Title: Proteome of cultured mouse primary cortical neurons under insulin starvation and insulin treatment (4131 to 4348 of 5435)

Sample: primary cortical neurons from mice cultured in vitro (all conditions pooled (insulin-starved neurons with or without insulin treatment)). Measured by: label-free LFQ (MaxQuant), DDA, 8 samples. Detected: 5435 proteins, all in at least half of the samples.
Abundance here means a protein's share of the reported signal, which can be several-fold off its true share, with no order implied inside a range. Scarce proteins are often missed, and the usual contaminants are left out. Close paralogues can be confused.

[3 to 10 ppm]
* Mitochondrial potassium channel ATP-binding subunit (Abcb8)
* Disintegrin and metalloproteinase domain-containing protein 10 (Adam10)
* Adhesion G protein-coupled receptor L2 (Adgrl2)
* Transcription factor Gibbin (Ahdc1)
* AHNAK nucleoprotein (Ahnak)
* AKT-interacting protein (Aktip)
* Ankyrin repeat domain-containing protein 17 (Ankrd17)
* Aprataxin (Aptx)
* Brefeldin A-inhibited guanine nucleotide-exchange protein 2 (Arfgef2)
* AT-rich interactive domain-containing protein 2 (Arid2)
* Arylsulfatase A (Arsa/Galns)
* Aspartyl/asparaginyl beta-hydroxylase (Asph)
* Cysteine protease ATG4B (Atg4b)
* ATP synthase mitochondrial F1 complex assembly factor 2 (Atpaf2)
* Lipid droplet-regulating VLDL assembly factor AUP1 (Aup1)
* Bcl2-associated agonist of cell death (Bad)
* BH3-interacting domain death agonist (Bid)
* Biogenesis of lysosome-related organelles complex 1 subunit 1 (Bloc1s1)
* BolA-like protein 3 (Bola3)
* BLOC-1-related complex subunit 5 (Borcs5)
* BLOC-1-related complex subunit 7 (Borcs7)
* Bisphosphoglycerate mutase (Bpgm)
* Bromodomain PHD finger transcription factor (Bptf)
* Bromodomain-containing protein 1 (Brd1)
* BSD domain-containing protein 1 (Bsdc1)
* Bystin (Bysl)
* Voltage-dependent L-type calcium channel subunit beta-3 (Cacnb3)
* Cytosolic arginine sensor for mTORC1 subunit 2 (Castor2)
* Chromobox protein homolog 8 (Cbx8)
* Ceramide synthase 2 (Cers2)
* Charged multivesicular body protein 3 (Chmp3)
* Probable cytosolic iron-sulfur protein assembly protein CIAO1 (Ciao1)
* Clustered mitochondria protein homolog (Cluh)
* Contactin-2 (Cntn2)
* Contactin-associated protein-like 2 (Cntnap2)
* Bifunctional coenzyme A synthase (Coasy)
* COMM domain-containing protein 6 (Commd6)
* COMM domain-containing protein 9 (Commd9)
* Ubiquinone biosynthesis O-methyltransferase, mitochondrial (Coq3)
* 2-methoxy-6-polyprenyl-1,4-benzoquinol methylase, mitochondrial (Coq5)
* Ubiquinone biosynthesis monooxygenase COQ6, mitochondrial (Coq6)
* Copine-3 (Cpne3)
* Carnitine O-palmitoyltransferase 1, liver isoform (Cpt1a)
* Palmitoyl thioesterase CPT1C (Cpt1c)
* Histone lysine acetyltransferase CREBBP (Crebbp)
* Cartilage acidic protein 1 (Crtac1)
* Spliceosome-associated protein CWC27 homolog (Cwc27)
* Phospholipase DDHD1 (Ddhd1)
* DDRGK domain-containing protein 1 (Ddrgk1)
* Derlin-2 (Derl2/Derl3)
* Death-inducer obliterator 1 (Dido1)
* Divergent protein kinase domain 1B (Dipk1b)
* ATP synthase subunit s, mitochondrial (Dmac2l)
* Zinc finger protein neuro-d4 (Dpf1)
* Protein Dr1 (Dr1)
* Protein phosphatase 1 regulatory subunit 29 (Elfn2)
* Ribosomal RNA small subunit methyltransferase NEP1 (Emg1)
* Echinoderm microtubule-associated protein-like 2 (Eml2)
* Receptor tyrosine-protein kinase erbB-4 (Erbb4)
* Exosome complex component CSL4 (Exosc1)
* Exosome complex component RRP45 (Exosc9)
* Exostosin-like 3 (Extl3)
* F-box/LRR-repeat protein 15 (Fbxl15)
* F-box/LRR-repeat protein 16 (Fbxl16)
* F-box and leucine-rich repeat protein 18 (Fbxl18)
* F-box only protein 30 (Fbxo30)
* Tyrosine-protein kinase Fer (Fer)
* FHF complex subunit HOOK interacting protein 2A (Fhip2a)
* Leucine-rich repeat transmembrane protein FLRT3 (Flrt3)
* pre-rRNA 2'-O-ribose RNA methyltransferase FTSJ3 (Ftsj3)
* Gigaxonin (Gan)
* Glutamyl-tRNA(Gln) amidotransferase subunit B, mitochondrial (Gatb)
* Gem-associated protein 7 (Gemin7)
* ADP-ribosylation factor-binding protein GGA2 (Gga2)
* Mannose-1-phosphate guanylyltransferase regulatory subunit alpha (Gmppa)
* GRAM domain-containing protein 4 (Gramd4)
* Metabotropic glutamate receptor 3 (Grm3)
* Potassium/sodium hyperpolarization-activated cyclic nucleotide-gated channel 4 (Hcn4)
* 5'-deoxynucleotidase HDDC2 (Hddc2)
* Probable E3 ubiquitin-protein ligase HERC4 (Herc4)
* Protein HID1 (Hid1)
* Neuron-specific calcium-binding protein hippocalcin (Hpca)
* Hippocalcin-like protein 4 (Hpcal4)
* Histone PARylation factor 1 (Hpf1)
* Huntingtin (Htt)
* SOSS complex subunit C (Inip)
* Integrator complex subunit 1 (Ints1)
* IQ calmodulin-binding motif-containing protein 1 (Iqcb1)
* IQ motif and SEC7 domain-containing protein 1 (Iqsec1)
* Influenza virus NS1A-binding protein homolog (Ivns1abp)
* Kinesin-like protein KIF1B (Kif1b)
* Protein KRI1 homolog (Kri1)
* G-protein coupled receptor-associated protein LMBRD2 (Lmbrd2)
* Volume-regulated anion channel subunit LRRC8D (Lrrc8d)
* Endoplasmic reticulum mannosyl-oligosaccharide 1,2-alpha-mannosidase (Man1b1)
* Lysosomal alpha-mannosidase (Man2b1)
* Mitogen-activated protein kinase 7 (Mapk7)
* Microtubule-associated serine/threonine-protein kinase 1 (Mast1)
* Nucleotidyltransferase MB21D2 (Mb21d2)
* Midasin (Mdn1)
* Hepatocyte growth factor receptor (Met)
* Alpha-1,6-mannosyl-glycoprotein 2-beta-N-acetylglucosaminyltransferase (Mgat2)
* Ubiquitin carboxyl-terminal hydrolase MINDY-1 (Mindy1)
* MOB kinase activator 1A (Mob1a/Mob1b)
* Large ribosomal subunit protein mL51 (Mrpl51)
* DNA mismatch repair protein Msh6 (Msh6)
* Transcription termination factor 2, mitochondrial (Mterf2)
* Phosphatidylinositol-3-phosphate phosphatase MTMR1 (Mtmr1)
* Metaxin (Mtx3)
* c-Myc-binding protein (Mycbp)
* N-alpha-acetyltransferase 30 (Naa30)
* Protein NATD1 (Natd1)
* Neuroblastoma amplified sequence (Nbas)
* Neurofilament light polypeptide (Nefl)
* Negative elongation factor A (Nelfa)
* NF-kappa-B inhibitor-interacting Ras-like protein 2 (Nkiras2)
* Nitric oxide-associated protein 1 (Noa1)
* Nucleolar protein 4 (Nol4)
* Nucleolar protein 6 (Nol6)
* Histone-lysine N-methyltransferase NSD3 (Nsd3)
* Nuclear valosin-containing protein-like (Nvl)
* Inositol polyphosphate 5-phosphatase OCRL (Ocrl)
* Phosphoprotein associated with glycosphingolipid-enriched microdomains 1 (Pag1)
* Peptidyl-glycine alpha-amidating monooxygenase (Pam)
* Presenilin-associated rhomboid-like protein, mitochondrial (Parl)
* PEST proteolytic signal-containing nuclear protein (Pcnp)
* Phosducin-like protein (Pdcl)
* Protein disulfide-isomerase A5 (Pdia5)
* Peroxisomal biogenesis factor 3 (Pex3)
* Phosphopentomutase (Pgm2)
* PHD finger protein 3 (Phf3)
* Phosphatidylinositol 3-kinase catalytic subunit type 3 (Pik3c3)
* Phosphoinositide 3-kinase regulatory subunit 4 (Pik3r4)
* Pleckstrin homology domain containing, family A member 5 (Plekha5)
* Plexin-C1 (Plxnc1)
* DNA-directed RNA polymerase II subunit RPB7 (Polr2g)
* Phostensin (Ppp1r18)
* Protein kinase C gamma type (Prkcg)
* Protein PRRC2B (Prrc2b)
* Pentatricopeptide repeat-containing protein 2, mitochondrial (Ptcd2)
* Uncharacterized protein C1orf198 homolog (Q8C3W1)
* Rab11 family-interacting protein 2 (Rab11fip2)
* RAF proto-oncogene serine/threonine-protein kinase (Raf1)
* Ras GTPase-activating protein 3 (Rasa3)
* Retinoblastoma-binding protein 5 (Rbbp5)
* RNA-binding protein 28 (Rbm28)
* REST corepressor 1 (Rcor1)
* RalBP1-associated Eps domain-containing protein 1 (Reps1)
* Rhomboid domain-containing protein 2 (Rhbdd2)
* Retinaldehyde-binding protein 1 (Rlbp1)
* E3 ubiquitin-protein ligase RMND5A (Rmnd5a)
* E3 ubiquitin ligase Rnf121 (Rnf121)
* Replication protein A 14 kDa subunit (Rpa3)
* Ribose-5-phosphate isomerase (Rpia)
* U3 small nucleolar RNA-interacting protein 2 (Rrp9)
* Deoxynucleoside triphosphate triphosphohydrolase SAMHD1 (Samhd1)
* SR-related and CTD-associated factor 8 (Scaf8)
* Signal-induced proliferation-associated 1-like protein 2 (Sipa1l2)
* Long-chain fatty acid transport protein 1 (Slc27a1)
* Solute carrier family 35 member E1 (Slc35e1)
* Solute carrier family 49 member 4 (Slc49a4)
* Sodium- and chloride-dependent glycine transporter 1 (Slc6a9)
* Sodium/calcium exchanger 2 (Slc8a2)
* SWI/SNF-related matrix-associated actin-dependent regulator of chromatin subfamily A member 1 (Smarca1)
* SNARE-associated protein Snapin (Snapin)
* Smad nuclear-interacting protein 1 (Snip1)
* Sorting nexin-18 (Snx18)
* Mitochondrial inner membrane m-AAA protease component paraplegin (Spg7)
* Serine and arginine-rich splicing factor 12 (Srsf12)
* Suppressor of tumorigenicity 7 protein (St7)
* Protein stum homolog (Stum)
* Syntaxin-18 (Stx18)
* TGF-beta-activated kinase 1 and MAP3K7-binding protein 1 (Tab1)
* Transgelin-2 (Tagln2)
* Tapasin (Tapbp)
* Tax1-binding protein 1 homolog (Tax1bp1)
* TBC1 domain family member 9 (Tbc1d9)
* T-box brain protein 1 (Tbr1)
* TRPM8 channel-associated factor 1 (Tcaf1)
* Teneurin-4 (Tenm4)
* Dimethyladenosine transferase 1, mitochondrial (Tfb1m)
* Alpha-globin transcription factor CP2 (Tfcp2)
* Thyroid hormone receptor alpha (Thra)
* Transmembrane protein 106B (Tmem106b)
* Transmembrane protein 222 (Tmem222)
* Transmembrane protein 263 (Tmem263)
* 182 kDa tankyrase-1-binding protein (Tnks1bp1)
* Torsin-1A-interacting protein 2 (Tor1aip2)
* Trophoblast glycoprotein (Tpbg)
* Translocating chain-associated membrane protein 1 (Tram1)
* E3 ubiquitin-protein ligase TRIM35 (Trim35)
* TSC22 domain family protein 2 (Tsc22d2)
* Tau-tubulin kinase 1 (Ttbk1)
* Tetratricopeptide repeat protein 17 (Ttc17)
* Thioredoxin domain-containing protein 16 (Txndc16)
* Ubiquitin-conjugating enzyme E2 Q1 (Ube2q1)
* Ubiquitin-conjugating enzyme E2 R2 (Ube2r2)
* E3 UFM1-protein ligase 1 (Ufl1)
* Protein unc-119 homolog A (Unc119)
* Ubiquinol-cytochrome c reductase complex assembly factor 5 (Uqcc5)
* Ubiquitin carboxyl-terminal hydrolase 22 (Usp22/Usp27x)
* Ubiquitin carboxyl-terminal hydrolase 30 (Usp30)
* Versican core protein (Vcan)
* Vascular endothelial zinc finger 1 (Vezf1)
* Vam6/Vps39-like protein (Vps39)
* Vacuolar protein sorting-associated protein 4B (Vps4b)
* Vesicle transport through interaction with t-SNAREs homolog 1A (Vti1a)
* Actin nucleation-promoting factor WASL (Wasl)
* WD repeat-containing protein 44 (Wdr44)
* WD repeat-containing protein 75 (Wdr75)
* Xyloside xylosyltransferase 1 (Xxylt1)
* Threonylcarbamoyl-AMP synthase (Yrdc)
* Zinc finger CCCH domain-containing protein 11A (Zc3h11a)
* Zinc finger C3HC-type protein 1 (Zc3hc1)
* Palmitoyltransferase ZDHHC3 (Zdhhc3)
* Zinc finger E-box-binding homeobox 2 (Zeb2)
* Zinc finger protein 362 (Zfp362)
* Zinc finger MIZ domain-containing protein 1 (Zmiz1)